Saccharomyces cerevisiae LPD1 Dihydrolipoyl dehydrogenase, mitochondrial [P09624]

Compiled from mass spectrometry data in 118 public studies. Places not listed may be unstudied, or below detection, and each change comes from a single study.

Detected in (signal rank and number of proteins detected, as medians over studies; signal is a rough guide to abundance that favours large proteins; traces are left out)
- meiotic cells	#110 of 2600 (1 study)
- colonies	#130 of 2500 (1 study)
- cultured cells	#250 of 2800 (94 studies, middle half 160 to 370)
- yeast bread (Triticum aestivum with Saccharomyces cerevisiae)	#660 of 1400 (1 study)

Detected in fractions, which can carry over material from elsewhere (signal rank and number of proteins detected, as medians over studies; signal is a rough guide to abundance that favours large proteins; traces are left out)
- cultured cells, mitochondria	#29 of 2600 (7 studies, 12 to 120)
- cultured cells, crude membranes	#55 of 3500 (1 study)
- cultured cells, 3,000 g pellet	#170 of 3900 (1 study)
- cultured cells, nucleus	#160 of 3400 (2 studies, 73 to 240)
- cultured cells, monosome fraction F1	#91 of 1000 (1 study)
- cultured cells, 1,000 g pellet	#210 of 3900 (1 study)
- cultured cells, vacuoles	#170 of 1600 (4 studies, 56 to 320)
- cultured cells, ribosomes	#240 of 1900 (1 study)
- cultured cells, insoluble fraction	#350 of 3000 (2 studies, 230 to 480)
- cultured cells, polysome fraction F2 (disomes)	#200 of 920 (1 study)
- cultured cells, soluble fraction	#380 of 2200 (4 studies, 300 to 440)
- cultured cells, chromatin	#580 of 4300 (2 studies, 470 to 690)
- cultured cells, 6,000 g pellet	#600 of 4000 (1 study)
- cultured cells, vacuolar membrane	#520 of 2600 (1 study)

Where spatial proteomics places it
- mitochondrion	yeast cells

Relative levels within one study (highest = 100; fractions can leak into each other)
- fractions of cultured cells: crude membranes 100, whole 52, ER membranes, Rtn1 immunoisolation 27, carbonate-washed membranes 9
- fractions of cultured cells: 50 kDa filter retentate 100, 100 kDa filter retentate 78, 30 kDa filter retentate 26
- fractions of cultured cells: 3,000 g pellet 100, 1,000 g pellet 85, 6,000 g pellet 18, 12,000 g pellet 1, down to 78,000 g pellet 1

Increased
- Saccharomyces cerevisiae cells | ethanol vs glucose as carbon source, wild type | 5.8x (n=4)

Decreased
- Saccharomyces cerevisiae yeast cells in beer fermentation | 24 h vs start of fermentation | 1.9x (n=2)
- Saccharomyces cerevisiae chemostat cultures at dilution rate 0.2 per hour | nitrogen limitation (C/N 30) vs carbon limitation | 1.7x (n=2)
- Saccharomyces cerevisiae chemostat cultures at dilution rate 0.2 per hour | nitrogen limitation (C/N 50) vs carbon limitation | 2.3x (n=2)
- Saccharomyces cerevisiae chemostat cultures at dilution rate 0.2 per hour | nitrogen limitation (C/N 115) vs carbon limitation | 2.3x (n=2)
- Saccharomyces cerevisiae cells grown in synthetic complete glucose medium | ups1Δ vs wild type | 2x (n=4)
- sucrose gradient fractions of formaldehyde-crosslinked cytoplasmic extracts from Saccharomyces cerevisiae BY4741 cells | 0.45 mM H2O2 (15 min) vs untreated, monosome fraction | 2.4x (n=4)
- sucrose gradient fractions of formaldehyde-crosslinked cytoplasmic extracts from Saccharomyces cerevisiae BY4741 cells | 10 mM 3-AT (15 min) vs untreated, monosome fraction | 6.2x (n=4)
- Saccharomyces cerevisiae cells | 2 h recovery vs YPE growth, wild type | 1.7x (n=3)

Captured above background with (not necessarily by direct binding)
- anti-HA pull-downs from Saccharomyces cerevisiae cell lysates | HA-PUB1 mutant N pull-down vs background control pull-down | 2.5x (n=5)
- anti-GFP pull-downs from phosphate-starved (8 h) Saccharomyces cerevisiae cells | Atg11-3GFP pull-down vs GFP alone | quantified only in Atg11-GFP (n=4)

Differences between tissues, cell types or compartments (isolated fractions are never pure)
- high-speed sedimentation fractions of cross-linked lysate of Saccharomyces cerevisiae cells expressing Myc-tagged Tpk3 | pellet vs supernatant fraction, unstressed | 28x lower (n=3)
- Saccharomyces cerevisiae cells expressing Elo3 bait grown in SCD complete medium | Elo3-isolated ER membranes vs whole cell lysate | 5.4x lower (n=3)
- Saccharomyces cerevisiae cells expressing Rtn1 bait grown in SCD complete medium | Rtn1-isolated ER membranes vs whole cell lysate | 4.9x lower (n=3)